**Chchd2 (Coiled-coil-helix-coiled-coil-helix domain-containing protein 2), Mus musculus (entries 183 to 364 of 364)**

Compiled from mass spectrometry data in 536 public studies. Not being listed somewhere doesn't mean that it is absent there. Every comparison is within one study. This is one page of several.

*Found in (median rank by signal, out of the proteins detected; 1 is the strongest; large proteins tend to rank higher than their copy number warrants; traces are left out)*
• calvarial osteoblasts | rank 2300 of 4800 (1 study)
• Paneth cells (Mus musculus with Salmonella enterica) | rank 2300 of 4600 (1 study)
• hippocampal neurons | rank 2900 of 7300 (2 studies, 2500 to 3200)
• visceral adipose tissue | rank 2700 of 6300 (2 studies, 1200 to 4200)
• forearm bone | rank 2700 of 6400 (1 study)
• saliva | rank 1800 of 2700 (1 study)
• liver sinusoidal endothelial cells | rank 2800 of 6500 (1 study)
• activated splenocytes | rank 2500 of 5000 (1 study)
• spinal cord neural stem cells | rank 2600 of 5400 (1 study)
• sperm | rank 2000 of 3400 (2 studies, 1300 to 2800)
• peritoneal mast cells | rank 2400 of 4700 (1 study)
• MutuDC cells | rank 2900 of 6400 (1 study)
• ML-1 cells | rank 3100 of 7000 (1 study)
• AML cells | rank 2800 of 5600 (1 study)
• hypothalamus | rank 3000 of 6300 (3 studies, 1600 to 3600)
• skin fibroblasts | rank 2800 of 5400 (1 study)
• subcutaneous adipose tissue | rank 3100 of 6200 (2 studies, 1700 to 4500)
• synovial fluid cells | rank 2200 of 3100 (1 study)
• LM3 cells | rank 3000 of 5800 (1 study)
• B cells | rank 2700 of 4700 (2 studies, 2000 to 3500)
• dorsal root ganglion | rank 3500 of 7900 (3 studies, 2600 to 3700)
• blood myeloid cells | rank 3100 of 6000 (1 study)
• lung fibroblasts | rank 3500 of 7100 (1 study)
• circle of Willis | rank 2600 of 4000 (1 study)
• spleen B cells | rank 3100 of 5400 (1 study)
• hematopoietic stem cells | rank 3000 of 5100 (2 studies, 550 to 5400)
• B16 cells | rank 3200 of 5600 (1 study)
• cortical GFP-negative cells | rank 2900 of 4700 (1 study)
• kidney tubules | rank 3500 of 6600 (1 study)
• bone marrow monocytes | rank 2800 of 4100 (1 study)
• preMegE bone marrow progenitors | rank 2900 of 4200 (1 study)
• diaphragm | rank 3500 of 6100 (1 study)
• sciatic nerve | rank 3400 of 5800 (2 studies, 1800 to 5000)
• cultured microglia | rank 3800 of 7000 (1 study)
• LLC cells | rank 3400 of 5500 (1 study)
• pericytes | rank 3200 of 5000 (1 study)
• spinal cord stem cell cultures | rank 3200 of 4900 (1 study)
• cerebral cortex | rank 3900 of 6700 (6 studies, 2000 to 4800)
• colon epithelium (Mus musculus with Citrobacter rodentium) | rank 3800 of 6300 (1 study)
• embryo head | rank 4200 of 7400 (1 study)
• BMA3.1A7 cells | rank 3800 of 5500 (1 study)
• thoracic aorta | rank 4900 of 7900 (1 study)
• mammary xenograft tumor (Homo sapiens with Mus musculus) | rank 5300 of 8100 (1 study)
• spinal cord macrophages | rank 5500 of 8400 (1 study)

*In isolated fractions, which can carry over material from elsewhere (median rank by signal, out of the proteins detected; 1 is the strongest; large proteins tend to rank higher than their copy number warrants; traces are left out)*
• hepatic stellate cells, membranes | rank 200 of 3900 (1 study)
• frontal cortex, synaptosomes | rank 280 of 3000 (1 study)
• heart, mitochondria | rank 250 of 1300 (3 studies, 140 to 380)
• iKras PDAC cells, OOPS organic phase | rank 460 of 2600 (1 study)
• RAW264.7 cells, extracellular vesicles | rank 270 of 930 (1 study)
• gonadal white adipocytes, culture medium | rank 760 of 6900 (1 study)
• primary hepatocytes, culture medium | rank 500 of 2900 (1 study)
• heart, membranes | rank 600 of 2700 (1 study)
• GT1-7 cells, mitochondria | rank 720 of 3400 (1 study)
• GT1-7 cells, light organelle pellet | rank 750 of 3500 (1 study)
• small intestinal epithelial cells, cytosol | rank 970 of 4900 (1 study)
• small intestinal epithelial cells, membranes | rank 1200 of 6400 (1 study)
• embryonic stem cells, cytosol | rank 840 of 3300 (1 study)
• cortical neuron soma, soma | rank 1100 of 5800 (1 study)
• liver, membranes | rank 1000 of 3500 (1 study)
• liver, cytoplasm | rank 1500 of 6600 (1 study)
• hippocampus, synaptosomes | rank 1800 of 6600 (2 studies, 1200 to 2300)
• bone marrow, membranes | rank 2100 of 8500 (1 study)
• mesothelial cells, membranes | rank 1800 of 6000 (1 study)

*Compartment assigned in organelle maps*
• mitochondrion | E14TG2a cells

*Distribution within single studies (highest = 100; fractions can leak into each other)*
• germinal vesicle oocytes 100, metaphase II oocytes 88, 1-cell embryo 67, blastocyst 31, down to 8-cell embryo 21
• kidney 100, lung 90, thymus 66, spleen 35
• MII oocytes 100, late 1-cell embryo 62, late 2-cell embryo 47, 8-cell embryo 47, down to blastocyst 38
• heart 100, liver 52, skeletal muscle 38, gonadal adipose tissue 23, down to kidney 6
• dorsal root ganglion 100, dorsal spinal cord 57, sciatic nerve 24
• fractions of neural stem cells: cytosol 100, whole 95, nucleus 35
• fractions of 4T1 cells: motile vesicles 100, blebbisomes 98, 2800 g pellet 19, large extracellular vesicles 8

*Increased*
• trametinib plus nintedanib (3 days) vs untreated — secreted proteins in concentrated culture supernatant of mouse 9091 pancreatic cancer cells — 1.7× (n=3)
• trametinib plus nintedanib (7 days) vs untreated — secreted proteins in concentrated culture supernatant of mouse 9091 pancreatic cancer cells — 3.2× (n=3)
• LPS + IL-4 stimulation vs naive — primary B cells from mouse lymph nodes, activated in culture — 3.6× (n=3)
• cold (6 °C) for 24 h vs thermoneutrality (30 °C) — crude mitochondrial fraction from brown adipose tissue of adult mice — 2.1× (n=3)
• cold (6 °C) for 3 days vs thermoneutrality (30 °C) — crude mitochondrial fraction from brown adipose tissue of adult mice — 2.2× (n=3)
• cold (6 °C) for 7 days vs thermoneutrality (30 °C) — crude mitochondrial fraction from brown adipose tissue of adult mice — 2.6× (n=3)
• sorafenib vs DMSO — C2C12 mouse myotubes — 1.7× (n=3)
• Acly shRNA knockdown vs control — mouse C3H10T1/2 cells — 2.2× (n=3)
• Dot1l knockout vs wild type — mouse CD8 T cells activated and expanded in culture for 8 days — 1.5× (n=4)
• neonatal vs normal-hearing adult — cochleae of male BALB/c mice vs cochleae of adult male BALB/c mice — 1.8× (n=3)
• DSS colitis day 10 vs healthy — decellularized extracellular matrix of colon from mice — 2.6× (n=5)
• Usp30 knockout vs wild type, IL-2 maintained — in vitro activated cytotoxic T lymphocytes from mouse, maintained in IL-2 — 1.6× (n=4)
• Usp30 knockout vs wild type, both restimulated with anti-CD3 for 4.5 h — in vitro activated cytotoxic T lymphocytes from mouse, maintained in IL-2 — 1.6× (n=4)
• Usp30 knockout vs wild type, both restimulated with anti-CD3 for 4.5 h plus cycloheximide — in vitro activated cytotoxic T lymphocytes from mouse, maintained in IL-2 — 3.3× (n=4)
• 2 mM glyoxal (8 h) vs untreated — SV40-immortalized mouse embryonic fibroblasts — 1.5× (n=5)
• Clpp knockout vs control, both with non-targeting siRNA — immortalized mouse embryonic fibroblasts — 1.6× (n=3)
• Lonp1 siRNA knockdown (48 h) vs non-targeting siRNA — immortalized mouse embryonic fibroblasts — 1.5× (n=3)
• Clpp knockout plus Lonp1 knockdown vs control — immortalized mouse embryonic fibroblasts — 1.7× (n=3)
• CHIR99021 only (PD0325901 withdrawn) for 1 day vs 2iL — mouse E14Tg2a embryonic stem cells — 1.8× (n=3)
• PD0325901 only (CHIR99021 withdrawn) for 1 day vs 2iL — mouse E14Tg2a embryonic stem cells — 1.6× (n=3)
• 48 h vs 0 h — mouse embryonic stem cell-derived gastruloids — 1.8× (n=3)
• Clpp knockout vs wild type — heart mitochondria isolated from 17-week-old mice — 7× (n=3)
• Ssbp1 knockout vs control — ultrapure mitochondria isolated from hearts of 17-week-old mice — 2.3× (n=5)
• heterozygous Chchd10 mutant knock-in vs wild type — heart tissue of mice — 1.3× (n=4)
• Tfam knockout vs control — Percoll-purified mitochondria from hearts of mice — 2× (n=2)
• 6-AN/Cys@ZIF-8 (24 h) vs untreated — mouse Hepa1-6 hepatoma cells — 1.9× (n=4)
• hypoxia (10% O2) 48 h vs normoxia — mouse HL-1 cardiomyocyte cells — 2× (n=3)
• LPS (24 h) vs untreated — immortalized mouse macrophages (wild type) — 2.2× (n=3)
• LPS (24 h) vs untreated, in MARCKS knockout cells — immortalized mouse macrophages with CRISPR MARCKS knockout — 1.9× (n=3)
• 4 weeks vs 1 week of age — kidney of C57BL/6J mice — 1.6× (n=10)
• IMT vs vehicle, both on a chow diet — ultrapure mitochondria isolated from liver of adult male C57BL/6N mice on a chow diet — 1.7× (n=3)
• 4 weeks vs 1 week of age — liver of C57BL/6J mice — 2.5× (n=10)
• liver-specific Lonp1 knockout vs wild type — liver of mice — 2× (n=3)
• hepatocyte-specific Atg7 knockout vs control — cytoplasmic fraction of livers from 3-month-old C57BL/6 mice — 2.5×
• hepatocyte Atg7 knockout with p62 T352A vs control — cytoplasmic fraction of livers from 3-month-old C57BL/6 mice — 1.8×
• IgE and IL-4 vs untreated — cultured primary mouse mast cells — 2× (n=4)
• osmotic stress (sucrose 450 mosm/L, 24 h) vs control medium, both mock transfected — mouse embryonic fibroblast (MEF) cells — 1.7× (n=5)
• osmotic stress (sucrose 450 mosm/L, 24 h) vs control medium, both Bpgm knockdown — mouse embryonic fibroblast (MEF) cells — 1.6× (n=5)
• tetrathiomolybdate (48 h) vs untreated — mouse EO771.ML1 mammary tumour cells — 1.5×
• 24 h activation with anti-CD3/CD28 vs resting, young mice — naive CD4+ T cells purified from spleens of mice — 1.8× (n=3)
• valinomycin vs vehicle — mouse NIH-3T3 fibroblasts — 12× (n=3)
• postnatal day 15 vs day 10 — oocytes isolated from mouse ovaries — 3.3× (n=6)
• ERK inhibitor (24 h) vs DMSO — primary myoblasts isolated from mouse gastrocnemius muscle and expanded in culture — 2.2× (n=3)
• Mfn2 knockout vs control, at 8 weeks — YFP-high sorted Purkinje neurons of mice — 1.6× (n=3)
• voluntary wheel running vs sedentary, female mice at ZT16 — quadriceps muscle of young mice — 1.6× (n=3)
• round spermatids vs late diplotene spermatocytes — sorted male germ cells from mouse testis — 1.9× (n=3)
• zygotene vs leptotene spermatocytes — sorted male germ cells from mouse testis — 1.9× (n=3)
• cold (5 °C) vs thermoneutral (30 °C), 3 weeks — subcutaneous white adipose tissue of male C57BL/6J mice — 2× (n=5)

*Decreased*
• midostaurin (100 nM, 24 h) vs untreated — subcellular fractions of mouse Ba/F3 cells expressing FLT3-ITD in the juxtamembrane domain — 3.9× (n=3)
• blastocyst vs full-grown oocyte — blastocysts from C57BL/6J female x PWK/PhJ male mice, cultured in vitro from 8-cell embryos vs full-grown oocytes of C57BL/6J female mice — 3.1× (n=2)
• NAE1 knockout vs wild type — activated CD8+ T cells from mice — 1.7× (n=4)
• Beng50 vs untreated, wild-type cells — cultured mouse cells with wild-type ZNG1 — 1.5× (n=4)
• cycloheximide vs none, during 4.5 h anti-CD3 restimulation, wild type — in vitro activated cytotoxic T lymphocytes from mouse, maintained in IL-2 — 3.9× (n=4)
• cycloheximide vs none, during 4.5 h anti-CD3 restimulation, Usp30 knockout — in vitro activated cytotoxic T lymphocytes from mouse, maintained in IL-2 — 1.8× (n=4)
• doxycycline (4.5 h) vs untreated, both restimulated with anti-CD3 — mouse cytotoxic T lymphocytes (CD8+ effector T cells) expanded in culture — 1.6× (n=4)
• 200 nM halofuginone (5 h) vs untreated, in eIF2α S/S cells — mouse embryonic fibroblasts with wild-type eIF2α (S/S) — 2.4× (n=2)
• 200 nM halofuginone (5 h) vs untreated, in eIF2α A/A cells — mouse embryonic fibroblasts with non-phosphorylatable eIF2α (S51A, A/A) — 3× (n=2)
• serum/LIF steady state vs 2iL ground state — mouse E14Tg2a embryonic stem cells — 1.5× (n=3)
• muscle-specific Taz knockout vs wild type, both on high-fat control diet — gastrocnemius muscle of adult male mice — 1.7× (n=5)
• muscle-specific Taz knockout vs wild type, both on high-fat diet with fish oil — gastrocnemius muscle of adult male mice — 1.5× (n=4)
• 120 h vs 0 h — mouse embryonic stem cell-derived gastruloids — 1.5× (n=3)
• medium from Atg7 knockout adipocytes vs medium from wild type adipocytes, both on high-fat diet — medium conditioned for 24 h by gonadal white adipose tissue adipocytes from high-fat-diet-fed mice — 1.6× (n=4)
• Lrpprc knockout vs control — Percoll-purified mitochondria from hearts of mice — 1.9× (n=3)
• Lrpprc knockout vs control at 7 weeks of age — Percoll-purified mitochondria from hearts of mice — 3.1× (n=4)
• differentiated enterocyte-like state (Wnt inhibition with IWP-2) vs crypt-like state (Wnt stimulation with CHIR99021) — mini-gut organoids grown from mouse Lgr5+ intestinal stem cells in Matrigel — 1.6× (n=3)
• differentiated (Wnt inhibition, IWP-2) vs crypt-like (Wnt stimulation, CHIR99021) — mini-gut organoids grown in Matrigel from mouse Lgr5+ intestinal stem cells — 1.6× (n=3)
• unilateral ureteral obstruction vs sham operation — kidney of adult mice — 1.6× (n=5)
• ethanol vs untreated, in Bbs4 knockout cells — mouse kidney medullary (KM) cells — 2.6× (n=3)
• SEKI melanoma xenograft cachexia vs tumour-free controls, females — liver of BALB/c nude mice — 1.4× (n=2)
• high-fat diet with ethanol in drinking water vs untreated — peptidisc membrane protein library from liver of mice — 3× (n=3)
• C26 tumour-bearing cachexia vs PBS control, both vehicle-treated — liver of adult male CD2F1 mice — 1.8× (n=4)
• low arginine vs normal arginine medium, both with DMSO — mouse MBEC4 brain microvascular endothelial cells — 2× (n=3)
• low arginine vs normal arginine medium, both with GCN2iB — mouse MBEC4 brain microvascular endothelial cells — 1.8× (n=3)
• cycloheximide vs control — mouse NIH/3T3 fibroblasts — 2.2× (n=4)
• postnatal day 5 vs day 2 — oocytes isolated from mouse ovaries — 2.2× (n=6)
• cerulein-induced acute pancreatitis vs sham — pancreas of mice — 1.6× (n=6)
• beta-cell Vps41 knockout vs floxed control — pancreatic islets of female mice — 1.7× (n=3)
• DMXAA (4 h) vs DMSO — serum-free conditioned medium of mouse RAW264.7 macrophage cells — 2× (n=3)
• heat stress vs control — mouse RAW264.7 macrophage cells — 1.6× (n=3)
• Mycobacterium abscessus infection vs uninfected — microvesicles isolated from culture medium of mouse RAW 264.7 macrophages — 1.6× (n=3)
• imiquimod with vehicle gel vs vehicle gel only — back skin of adult mice — 1.5× (n=6)

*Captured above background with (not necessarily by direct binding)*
• CLPP-WT-FLAG pull-down vs empty vector pull-down — anti-FLAG pull-downs from Clpp-knockout mouse embryonic fibroblasts transfected with FLAG-tagged CLPP constructs or empty vector — quantified only in CLPP wild-type (n=3)
• SSBP1 antibody vs PABPC1 antibody — antibody-guided proximity-labeling pull-downs from mouse RAW264.7 macrophage cells — 2.5× (n=3)
• wild-type Cplx4 peptide pull-down vs SNARE-binding-deficient mutant Cplx4 peptide pull-down — Cplx4 peptide affinity purifications from detergent extracts of adult mouse retina — quantified only in Cplx4 wild type (n=6, technical repeats)

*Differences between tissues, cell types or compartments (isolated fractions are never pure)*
• MoVes vs large EVs — extracellular vesicles from mouse 4T1 breast cancer cells — 11× higher (n=3)
• brain capillary fraction vs whole brain lysate — Mus musculus — 1.7× higher (n=4)
• isolated brain endothelial cells vs full brain tissue — Mus musculus — 2.2× higher (n=4)
• GFP-positive interneurons vs GFP-negative cells, both sham — Mus musculus — 1.8× higher (n=6)
• dorsal spinal cord vs dorsal root ganglia — Mus musculus — 1.7× lower (n=6)
• BFP-positive vs reporter-negative cells — FACS-sorted cells from mouse embryonic stem cell-derived gastruloids — 2.9× higher (n=3)
• heart vs skeletal muscle mitochondria, fed — Mus musculus mitochondria — 2.1× lower (n=5)
• kidney vs liver, ZT4 — Mus musculus nuclear extract — 2.1× lower (n=3)
• kidney vs liver, ZT7 — Mus musculus nuclear extract — 2× lower (n=3)
• kidney vs liver, ZT10 — Mus musculus nuclear extract — 3.2× lower (n=3)
• lung vs liver — Mus musculus membranes — 3.6× lower (n=3)
• lung vs liver, ZT7 — Mus musculus nuclear extract — 2.4× lower (n=3)
• lung vs liver, ZT10 — Mus musculus nuclear extract — 4.3× lower (n=3)
• nucleus vs whole cell input — mouse neural stem cells — 2.8× lower (n=4)
• nucleus vs cytosol — mouse neural stem cells — 2.8× lower (n=4)
• right atrium vs right ventricle — heart tissue of mice — 1.5× lower (n=3)
• thymus vs spleen — Mus musculus — 1.6× higher (n=3)

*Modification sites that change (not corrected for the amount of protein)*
• S45 phosphorylation (Q9D1L0): BCNU and auranofin (2 h) vs untreated, both without insulin — 3T3-L1 adipocytes differentiated in culture from fibroblasts — 3.1× higher (n=4)
• S45 phosphorylation (Q9D1L0): BCNU and auranofin (2 h) vs untreated, both stimulated with insulin — 3T3-L1 adipocytes differentiated in culture from fibroblasts — 2.2× higher (n=4)
• S45 phosphorylation (Q9D1L0): insulin stimulation vs no insulin, both untreated — 3T3-L1 adipocytes differentiated in culture from fibroblasts — 2× higher (n=4)
• S45 phosphorylation (Q9D1L0): long-acting glucagon analogue vs vehicle, chow diet — liver of mice — 3.2× lower (n=4)
• S45 phosphorylation (Q9D1L0): long-acting glucagon analogue vs vehicle, wild type on high-fat diet — liver of mice — 2.6× lower (n=4)
• S45 phosphorylation (Q9D1L0): p38a deletion (4-hydroxytamoxifen) vs ethanol vehicle — mouse mammary tumour cells with a conditional p38a (Mapk14) allele, SILAC-labelled cultures, phosphopeptide-enriched — 4.1× higher (n=7)
• S45 phosphorylation (Q9D1L0): compound 258 (2 h) vs vehicle (2 h) — muscle bundles of mice — 2.5× lower (n=5)
• S45 phosphorylation (Q9D1L0): compound 258 (30 min) vs vehicle (30 min) — muscle bundles of mice — 2.7× lower (n=5)
• S45 phosphorylation (Q9D1L0): day 3 vs day 1 after plating, wild-type Erk1 — mouse NIH3T3 cell clones stably expressing human Erk1 — 2× lower (n=3)
• S45 phosphorylation (Q9D1L0): day 3 vs day 1 after plating, Erk1 R84S — mouse NIH3T3 cell clones stably expressing human Erk1 — 3.2× lower (n=3)